== Trypanosoma cruzi C4B63_7g444 Putative retrotransposon hot spot (RHS) protein ==

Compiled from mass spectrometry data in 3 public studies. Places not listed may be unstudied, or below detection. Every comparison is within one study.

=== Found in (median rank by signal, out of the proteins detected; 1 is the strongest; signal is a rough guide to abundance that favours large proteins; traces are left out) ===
• cultured cells; no. 280 of 3200 (1 study)
• trypomastigotes; no. 400 of 2300 (1 study)
• cultured cells (Trypanosoma cruzi with Rattus norvegicus); no. 800 of 3100 (1 study)

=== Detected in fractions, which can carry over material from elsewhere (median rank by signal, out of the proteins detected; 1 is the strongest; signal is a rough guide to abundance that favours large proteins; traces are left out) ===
• cultured cells, soluble fraction; no. 100 of 2000 (1 study)

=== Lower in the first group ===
• Trypanosoma cruzi Sylvio X10 metacyclic trypomastigotes purified from culture vs Trypanosoma cruzi Sylvio X10 epimastigotes from axenic culture | metacyclic trypomastigotes vs epimastigotes | 1.4x (n=4)
• Trypanosoma cruzi Sylvio X10 amastigotes purified from infected H9-C2 cardiomyocyte cultures vs Trypanosoma cruzi Sylvio X10 epimastigotes from axenic culture | amastigotes vs epimastigotes | 2.4x (n=4)
• Trypanosoma cruzi Sylvio X10 cell culture-derived trypomastigotes from infected H9-C2 cardiomyocyte cultures vs Trypanosoma cruzi Sylvio X10 epimastigotes from axenic culture | cell-derived trypomastigotes vs epimastigotes | 3.1x (n=4)